**Proteome changes in human PANC-1 pancreatic cancer cells infected with IL-15-armed vaccinia virus vvDD-IL15**

PANC-1 pancreatic carcinoma cells were infected for 24 h at a multiplicity of infection of 0.1 with vvDD-IL15 and compared with mock-infected cells. vvDD is a tumour-selective vaccinia virus lacking the viral thymidine kinase and vaccinia growth factor genes. This version also encodes the cytokine IL-15, which is intended to stimulate natural killer cells. Vaccinia proteins were measured alongside host proteins.

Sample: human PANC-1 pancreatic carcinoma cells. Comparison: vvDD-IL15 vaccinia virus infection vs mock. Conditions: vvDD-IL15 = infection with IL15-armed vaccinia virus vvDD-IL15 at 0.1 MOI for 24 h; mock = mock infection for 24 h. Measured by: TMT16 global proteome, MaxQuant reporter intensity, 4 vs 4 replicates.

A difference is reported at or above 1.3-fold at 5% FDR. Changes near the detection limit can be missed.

Of 8138 proteins tested, 191 were higher and 109 lower in “vvDD-IL15” than in “mock”.

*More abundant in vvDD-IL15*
• OPG053 Entry-fusion complex associated protein OPG083; 28-fold
• OPG050 Protein OPG050; 16-fold
• OPG038 Early protein OPG038; 15-fold
• OPG073 Core protein OPG073; 12-fold
• OPG055 Protein OPG055; 12-fold
• VACWR020 Protein C8; 11-fold
• OPG125 Scaffold protein OPG125; 11-fold
• OPG075 Glutaredoxin-1; 11-fold
• OPG209 Protein OPG209; 10-fold
• OPG132 Virion morphogenesis protein OPG132; 9.6-fold
• OPG079 Protein OPG079; 9.6-fold
• OPG096 Protein OPG096; 9.6-fold
• OPG112 Late protein OPG112; 9.4-fold
• OPG157 Protein OPG157; 9.3-fold
• OPG154 Protein OPG154; 9-fold
• OPG127 Viral late gene transcription factor 3; 8.5-fold
• OPG156 DNA-directed RNA polymerase 35 kDa subunit; 8.4-fold
• OPG119 DNA-directed RNA polymerase 18 kDa subunit; 8.4-fold
• OPG066 DNA-directed RNA polymerase 30 kDa polypeptide; 8.3-fold
• OPG131 DNA-directed RNA polymerase 19 kDa subunit; 8.1-fold
• OPG077 Telomere-binding protein OPG077; 8-fold
• OPG031 Protein C4; 7.9-fold
• OPG146 Protein OPG146; 7.9-fold
• OPG098 Core protein VP8; 7.9-fold
• VACWR026 Kelch repeat protein C2; 7.8-fold
• OPG166 Protein OPG166; 7.8-fold
• OPG100 Virion assembly protein OPG100; 7.7-fold
• OPG172 Protein A43; 7.7-fold
• OPG105 DNA-directed RNA polymerase 147 kDa polypeptide; 7.7-fold
• VACWR199 Ankyrin repeat protein B19; 7.4-fold
• OPG180 DNA ligase; 7.3-fold
• OPG035 Protein OPG035; 7.3-fold
• VACWR025 Complement control protein C3; 7.3-fold
• OPG144 Virion membrane protein OPG144 precursor; 7.2-fold
• OPG103 DNA-directed RNA polymerase 22 kDa subunit; 7.2-fold
• OPG136 Major core protein OPG136 precursor; 7.1-fold
• OPG054 Serine/threonine-protein kinase 2; 6.9-fold
• VACWR085 Assembly protein G7; 6.9-fold
• OPG044 Protein K7; 6.8-fold
• OPG30 Protein OPG030; 6.8-fold
• OPG185 Protein OPG185; 6.7-fold
• VACWR165 Protein A40; 6.7-fold
• OPG039 Interferon antagonist OPG040; 6.7-fold
• OPG160 DNA packaging protein OPG160; 6.7-fold
• OPG145 Transcript termination protein OPG145; 6.7-fold
• OPG190 Protein OPG190; 6.7-fold
• OPG022 Interleukin-18-binding protein; 6.7-fold
• OPG162 Protein OPG162; 6.7-fold
• OPG201 Interleukin-1-binding protein; 6.7-fold
• OPG108 Envelope protein OPG108; 6.6-fold
• OPG089 Putative nuclease OPG089; 6.5-fold
• OPG029 IFN signaling evasion protein OPG029; 6.5-fold
• VACWR148 A-type inclusion protein A25; 6.3-fold
• OPG051 Protein OPG051; 6.3-fold
• OPG082 Telomere-binding protein OPG082; 6.3-fold
• OPG097 Protein OPG097; 6.2-fold
• OPG187 B1 kinase; 6.2-fold
• VACWR163 Semaphorin-like protein A39; 6.1-fold
• OPG129 Major core protein OPG129; 6.1-fold
• KIFC2 Kinesin-like protein KIFC2 from Homo sapiens; 6.1-fold
• VACWR178 Protein A52; 6.1-fold
• OPG057 Envelope phospholipase OPG057; 6.1-fold
• OPG002 Truncated CrmB protein; 6.1-fold
• VACWR175 Protein A49R; 6-fold
• OPG048 Ribonucleoside-diphosphate reductase small chain; 6-fold
• OPG106 Dual specificity protein phosphatase OPG106; 6-fold
• OPG153 Envelop protein OPG153; 5.9-fold
• OPG134 Intermediate transcription factor 3 small subunit; 5.9-fold
• OPG046 Deoxyuridine 5'-triphosphate nucleotidohydrolase; 5.8-fold
• OPG192 Protein OPG192; 5.7-fold
• OPG150 Intermediate transcription factor 3 large subunit; 5.7-fold
• OPG056 Protein OPG056; 5.7-fold
• OPG027 Interferon antagonist OPG027; 5.7-fold
• OPG034 Protein OPG034; 5.6-fold
• OPG122 mRNA-decapping protein OPG122; 5.6-fold
• OPG065 RNA-binding protein OPG065; 5.6-fold
• OPG117 Uncoating factor OPG117; 5.6-fold
• OPG199 Serine proteinase inhibitor 2; 5.6-fold
• KBTB1 Kelch repeat and BTB domain-containing protein A55; 5.5-fold
• OPG042 Virion nicking-joining enzyme; 5.4-fold
• OPG126 Viral late gene transcription factor 2; 5.4-fold
• OPG093 Late transcription factor 1; 5.4-fold
• OPG170 Protein OPG170; 5.4-fold
• OPG113 mRNA-capping enzyme catalytic subunit; 5.3-fold
• OPG176 Protein OPG176; 5.3-fold
• OPG040 Superinfection exclusion protein; 5.3-fold
• OPG193 Soluble interferon gamma receptor OPG193; 5.2-fold
• OPG178 Thymidylate kinase; 5.2-fold
• OPG087 Late transcription elongation factor OPG087; 5.1-fold
• OPG083 Core protease OPG083; 5.1-fold
• p28 Truncated p28 protein; 5.1-fold
• OPG151 DNA-directed RNA polymerase 133 kDa polypeptide; 5.1-fold
• OPG036 Protein OPG036; 5-fold
• OPG171 Profilin; 5-fold
• OPG204 Soluble interferon alpha/beta receptor OPG204; 5-fold
• OPG088 Glutaredoxin-2; 5-fold
• OPG118 Early transcription factor 70 kDa subunit; 5-fold
• OPG084 RNA helicase NPH-II; 5-fold
• VACWR153.5 Uncharacterized protein A30.5; 5-fold
• OPG068 Protein OPG068; 5-fold
• OPG071 DNA polymerase; 4.9-fold
• OPG063 Poly(A) polymerase catalytic subunit; 4.9-fold
• OPG159 Protein OPG159; 4.9-fold
• OPG173 Protein OPG173; 4.9-fold
• OPG064 Protein OPG064; 4.8-fold
• OPG102 Cap-specific mRNA (nucleoside-2'-O-)-methyltransferase; 4.8-fold
• OPG139 Virion membrane protein OPG139; 4.8-fold
• OPG067 Protein OPG067; 4.8-fold
• OPG155 Envelope protein OPG155; 4.8-fold
• OPG181 Protein OPG181; 4.7-fold
• OPG037 Inhibitor of Apoptosis OPG037; 4.7-fold
• OPG109 RNA polymerase-associated transcription-specificity factor RAP94; 4.6-fold
• OPG123 Nucleoside triphosphatase I; 4.6-fold
• OPG198 Pseudokinase OPG198; 4.6-fold
• OPG074 Protein OPG074; 4.5-fold
• OPG124 mRNA-capping enzyme regulatory subunit OPG124; 4.5-fold
• OPG107 Protein OPG107; 4.5-fold
• OPG085 Metalloendopeptidase OPG085; 4.4-fold
• OPG197 Protein OPG197; 4.4-fold
• OPG137 Protein OPG137; 4.4-fold
• OPG208 Serine proteinase inhibitor 1; 4.3-fold
• OPG165 Protein OPG165; 4.3-fold
• OPG049 Protein OPG049; 4.3-fold
• OPG072 Probable FAD-linked sulfhydryl oxidase OPG072; 4.1-fold
• VACWR010 Protein C10; 4.1-fold
• OPG174 3 beta-hydroxysteroid dehydrogenase/Delta 5-->4-isomerase; 3.9-fold
• OPG114 Core protein OPG114; 3.9-fold
• OPG091 Protein OPG091; 3.9-fold
• OPG115 Core protein OPG115; 3.9-fold
• OPG116 Uracil-DNA glycosylase; 3.9-fold
• OPG147 Virion membrane protein OPG147; 3.9-fold
• OPG133 Early transcription factor 82 kDa subunit; 3.9-fold
• OPG090 DNA-directed RNA polymerase 7 kDa subunit; 3.9-fold
• OPG130 39kDa core protein OPG130; 3.8-fold
• OPG061 Protein OPG061; 3.8-fold
• OPG161 Protein OPG161; 3.8-fold
• OPG080 Ribonucleoside-diphosphate reductase large subunit; 3.8-fold
• OPG094 Entry-fusion complex protein OPG094; 3.8-fold
• OPG070 Protein OPG070; 3.7-fold
• OPG148 DNA polymerase processivity factor component OPG148; 3.7-fold
• OPG099 Entry-fusion complex associated protein OPG095; 3.7-fold
• OPG062 Phosphoprotein OPG062; 3.7-fold
• OPG111 DNA topoisomerase 1B; 3.6-fold
• OPG149 Resolvase OPG149; 3.6-fold
• OPG142 Core protein OPG142; 3.5-fold
• OPG069 Protein OPG069; 3.5-fold
• VACWR173 Protein A47; 3.4-fold
• OPG086 Entry-fusion complex protein OPG086; 3.4-fold
• OPG138 25 kDa core protein OPG138; 3.3-fold
• OPG128 Protein OPG128; 3.3-fold
• OPG104 Protein OPG104; 3.2-fold
• OPG052 Protein OPG052; 3.2-fold
• VACWR034 Protein K3; 3.1-fold
• OPG047 Immune evasion protein OPG047; 3.1-fold
• VACWR198 Protein B17; 2.9-fold
• OPG164 Protein OPG164; 2.6-fold
• OPG060 Protein OPG060; 2.6-fold
• OPG188 Poxin; 2.6-fold
• OPG101 Thymidine kinase; 2.6-fold
• OPG191 Protein OPG191; 2.5-fold
• OPG045 Apoptosis regulator OPG045; 2.3-fold
• OPG143 Virion membrane protein OPG143; 2.1-fold
• OPG110 Late transcription elongation factor OPG110; 2.1-fold
• DENND3 DENN domain-containing protein 3 from Homo sapiens; 2-fold
• SMARCA4 SWI/SNF-related matrix-associated actin-dependent regulator of chromatin subfamily A member 4 from Homo sapiens; 2-fold
• OPG135 Virion membrane protein OPG135; 1.8-fold
• INVS Inversin from Homo sapiens; 1.8-fold
• OPG175 Cu-Zn superoxide dismutase-like protein OPG175; 1.8-fold
• A37.5 Uncharacterized protein A37.5; 1.8-fold
• CCDC168 Leucine-rich repeat transmembrane protein CCDC168 from Homo sapiens; 1.8-fold
• PITPNB Phosphatidylinositol transfer protein beta isoform from Homo sapiens; 1.7-fold
• C9orf85 Uncharacterized protein C9orf85 from Homo sapiens; 1.6-fold
• ITGB3BP Centromere protein R from Homo sapiens; 1.6-fold
• TTF2 Transcription termination factor 2 from Homo sapiens; 1.5-fold
• TNC Tenascin from Homo sapiens; 1.5-fold
• TNFRSF10D Tumor necrosis factor receptor superfamily member 10D from Homo sapiens; 1.5-fold
• ARHGEF40 Rho guanine nucleotide exchange factor 40 from Homo sapiens; 1.5-fold
• EPS15 Epidermal growth factor receptor substrate 15 from Homo sapiens; 1.5-fold
• RASSF1 Ras association domain-containing protein 1 from Homo sapiens; 1.5-fold
• MLF1 Myeloid leukemia factor 1 from Homo sapiens; 1.5-fold
• VCPIP1 Deubiquitinating protein VCPIP1 from Homo sapiens; 1.5-fold
• VRK1 Serine/threonine-protein kinase VRK1 from Homo sapiens; 1.5-fold
• MSANTD4 Myb/SANT-like DNA-binding domain-containing protein 4 from Homo sapiens; 1.4-fold
• PHTF2 Protein PHTF2 from Homo sapiens; 1.4-fold
• SURF4 Surfeit locus protein 4 from Homo sapiens; 1.4-fold
• TDP1 Tyrosyl-DNA phosphodiesterase 1 from Homo sapiens; 1.4-fold
• TNIK TRAF2 and NCK-interacting protein kinase from Homo sapiens; 1.3-fold
• MTERF1 Transcription termination factor 1, mitochondrial from Homo sapiens; 1.3-fold
• DNAJB4 DnaJ homolog subfamily B member 4 from Homo sapiens; 1.3-fold
• GCC2 GRIP and coiled-coil domain-containing protein 2 from Homo sapiens; 1.3-fold
• CLK1 Dual specificity protein kinase CLK1 from Homo sapiens; 1.3-fold

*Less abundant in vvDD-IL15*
• ZFP36L1 mRNA decay activator protein ZFP36L1; 2.7-fold
• IFIT1 Antiviral innate immune response effector IFIT1; 2.5-fold
• MAST3 Microtubule-associated serine/threonine-protein kinase 3; 2.5-fold
• IFIT5 Interferon-induced protein with tetratricopeptide repeats 5; 2.4-fold
• IFIT2 Interferon-induced protein with tetratricopeptide repeats 2; 2.2-fold
• RNF4 E3 ubiquitin-protein ligase RNF4; 1.9-fold
• EPB41L5 Band 4.1-like protein 5; 1.8-fold
• LIPG Endothelial lipase; 1.8-fold
• SPARC SPARC; 1.8-fold
• BCL6 B-cell lymphoma 6 protein; 1.8-fold
• IFIT3 Interferon-induced protein with tetratricopeptide repeats 3; 1.8-fold
• PCDHGC3/PCDHGA7/PCDHGC5/… Protocadherin gamma-C3; 1.8-fold
• KLF6 Krueppel-like factor 6; 1.7-fold
• EPHA2 Ephrin type-A receptor 2; 1.7-fold
• EPHB2 Ephrin type-B receptor 2; 1.7-fold
• DENND4C DENN domain-containing protein 4C; 1.7-fold
• SREBF1 Sterol regulatory element-binding protein 1; 1.7-fold
• DKK1 Dickkopf-related protein 1; 1.7-fold
• MAGED1 Melanoma-associated antigen D1; 1.7-fold
• USP35 Ubiquitin carboxyl-terminal hydrolase 35; 1.7-fold
• FBLN1 Fibulin-1; 1.7-fold
• RTL8C/RTL8A Retrotransposon Gag-like protein 8C; 1.6-fold
• MMP2 72 kDa type IV collagenase; 1.6-fold
• KLF10 Krueppel-like factor 10; 1.6-fold
• LRRC1 Leucine-rich repeat-containing protein 1; 1.6-fold
• GATA5 Transcription factor GATA-5; 1.6-fold
• MDK Midkine; 1.6-fold
• CTSS Cathepsin S; 1.6-fold
• APEX2 DNA-(apurinic or apyrimidinic site) endonuclease 2; 1.6-fold
• TNFRSF21 Tumor necrosis factor receptor superfamily member 21; 1.6-fold
• RNF5 E3 ubiquitin-protein ligase RNF5; 1.6-fold
• PRSS23 Serine protease 23; 1.6-fold
• CSF1 Macrophage colony-stimulating factor 1; 1.6-fold
• TIMP1 Metalloproteinase inhibitor 1; 1.6-fold
• GPSM2 G-protein-signaling modulator 2; 1.6-fold
• PNPLA2 Patatin-like phospholipase domain-containing protein 2; 1.6-fold
• NRIP1 Nuclear receptor-interacting protein 1; 1.6-fold
• RARA Retinoic acid receptor alpha; 1.5-fold
• TNRC18 Trinucleotide repeat-containing gene 18 protein; 1.5-fold
• RASA2 Ras GTPase-activating protein 2; 1.5-fold
• NEK2 Serine/threonine-protein kinase Nek2; 1.5-fold
• SEMA3F Semaphorin-3F; 1.5-fold
• MAP4K2 Mitogen-activated protein kinase kinase kinase kinase 2; 1.5-fold
• MARK4 MAP/microtubule affinity-regulating kinase 4; 1.5-fold
• MCL1 Induced myeloid leukemia cell differentiation protein Mcl-1; 1.5-fold
• SEMA3C Semaphorin-3C; 1.5-fold
• TOB1 Protein Tob1; 1.5-fold
• STMN3 Stathmin-3; 1.5-fold
• CXXC5 CXXC-type zinc finger protein 5; 1.5-fold
• BTBD10 BTB/POZ domain-containing protein 10; 1.5-fold
• PPRC1 Peroxisome proliferator-activated receptor gamma coactivator-related protein 1; 1.5-fold
• SCUBE3 Signal peptide, CUB and EGF-like domain-containing protein 3; 1.5-fold
• COL6A2 Collagen alpha-2(VI) chain; 1.4-fold
• B3GNT7 UDP-GlcNAc:betaGal beta-1,3-N-acetylglucosaminyltransferase 7; 1.4-fold
• PRELID1 PRELI domain-containing protein 1, mitochondrial; 1.4-fold
• SOX4 Transcription factor SOX-4; 1.4-fold
• PHLDA2 Pleckstrin homology-like domain family A member 2; 1.4-fold
• APLP2 Amyloid beta precursor like protein 2; 1.4-fold
• CLDN4 Claudin-4; 1.4-fold
• FGFRL1 Fibroblast growth factor receptor-like 1; 1.4-fold
• LLGL2 LLGL scribble cell polarity complex component 2; 1.4-fold
• PARP14 Protein mono-ADP-ribosyltransferase PARP14; 1.4-fold
• DENND6A Protein DENND6A; 1.4-fold
• HMGCR 3-hydroxy-3-methylglutaryl-coenzyme A reductase; 1.4-fold
• CDCA7 Cell division cycle-associated protein 7; 1.4-fold
• CHCHD2/CHCHD2P9 Coiled-coil-helix-coiled-coil-helix domain-containing protein 2; 1.4-fold
• TRAIP E3 ubiquitin-protein ligase TRAIP; 1.4-fold
• CYP1B1 Cytochrome P450 1B1; 1.4-fold
• TNFRSF1A Tumor necrosis factor receptor superfamily member 1A; 1.4-fold
• BCL3 B-cell lymphoma 3 protein; 1.4-fold
• RPS6KC1 Ribosomal protein S6 kinase delta-1; 1.4-fold
• RITA1 RBPJ-interacting and tubulin-associated protein 1; 1.4-fold
• MLPH Melanophilin; 1.4-fold
• APP Amyloid-beta precursor protein; 1.4-fold
• ZNFX1 NFX1-type zinc finger-containing protein 1; 1.4-fold
• ZNF777 Zinc finger protein 777; 1.4-fold
• RHOBTB3 Rho-related BTB domain-containing protein 3; 1.4-fold
• TNFRSF1B Tumor necrosis factor receptor superfamily member 1B; 1.4-fold
• NQO1 NAD(P)H dehydrogenase [quinone] 1; 1.3-fold
• GPANK1 G patch domain and ankyrin repeat-containing protein 1; 1.3-fold
• SLIT3 Slit homolog 3 protein; 1.3-fold
• EEIG1 Early estrogen-induced gene 1 protein; 1.3-fold
• BAHD1 Bromo adjacent homology domain-containing 1 protein; 1.3-fold
• CST3 Cystatin-C; 1.3-fold
• TNFRSF10B Tumor necrosis factor receptor superfamily member 10B; 1.3-fold
• GOLPH3L Golgi phosphoprotein 3-like; 1.3-fold
• RLIM E3 ubiquitin-protein ligase RLIM; 1.3-fold
• AHRR Aryl hydrocarbon receptor repressor; 1.3-fold
• PRICKLE3 Prickle planar cell polarity protein 3; 1.3-fold
• HMOX1 Heme oxygenase 1; 1.3-fold
• LDLRAP1 Low density lipoprotein receptor adapter protein 1; 1.3-fold
• MYO10 Unconventional myosin-X; 1.3-fold
• GRN Progranulin; 1.3-fold
• UBL5 Ubiquitin-like protein 5; 1.3-fold
• ZFP36L2 mRNA decay activator protein ZFP36L2; 1.3-fold
• MAP3K20 Mitogen-activated protein kinase kinase kinase 20; 1.3-fold
• MAP3K6 Mitogen-activated protein kinase kinase kinase 6; 1.3-fold
• TIMP2 Metalloproteinase inhibitor 2; 1.3-fold
• HLA-E HLA class I histocompatibility antigen, alpha chain E; 1.3-fold
• AKIRIN2 Akirin-2; 1.3-fold
• PJA2 E3 ubiquitin-protein ligase Praja-2; 1.3-fold
• CLSTN1 Calsyntenin-1; 1.3-fold
• TPP2 Tripeptidyl-peptidase 2; 1.3-fold
• ZFHX4 Zinc finger homeobox protein 4; 1.3-fold
• EIF4H Eukaryotic translation initiation factor 4H; 1.3-fold
• SLC39A10 Zinc transporter ZIP10; 1.3-fold
• RALBP1 RalA-binding protein 1; 1.3-fold
• SERF2 Small EDRK-rich factor 2; 1.3-fold
• SDC4 Syndecan-4; 1.3-fold

Most increases are vaccinia proteins, which are expected only in infected cells. Host decreases include the interferon-induced IFIT1, IFIT2, IFIT3 and IFIT5, along with several secreted or matrix proteins such as SPARC, FBLN1, MMP2 and COL6A2. Cells infected with the unarmed vvDD virus showed largely the same changes, so these differences mostly reflect vaccinia infection itself rather than the IL-15 transgene.